Title: mgarpa (Si:ch211-235e9.8) in Danio rerio

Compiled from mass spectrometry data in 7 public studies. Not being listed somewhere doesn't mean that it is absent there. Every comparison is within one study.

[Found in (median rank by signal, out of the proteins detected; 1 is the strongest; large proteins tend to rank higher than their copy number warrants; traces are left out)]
• medulla oblongata	#69 of 580 (1 study)
• telencephalon	#98 of 700 (1 study)
• tectum and habenula	#140 of 720 (1 study)
• heart atrium	#260 of 830 (1 study)
• endothelial cells	#710 of 2000 (1 study)
• larval trunk	#1900 of 5700 (1 study)
• embryo	#1400 of 2700 (2 studies, 820 to 2000)
• larva	#3400 of 6000 (1 study)